## gabarapl2, GABA(A) receptor-associated protein-like 2 in Danio rerio

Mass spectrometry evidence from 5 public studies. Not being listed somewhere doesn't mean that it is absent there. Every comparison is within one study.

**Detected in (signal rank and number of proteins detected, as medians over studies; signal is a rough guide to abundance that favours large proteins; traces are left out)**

• atrium [rank 2000 of 5300 (1 study)]
• larva [rank 2700 of 6000 (1 study)]
• PAC2 cells [rank 2800 of 6400 (1 study)]
• embryo [rank 3800 of 7700 (1 study)]
• larval trunk [rank 4200 of 6800 (1 study)]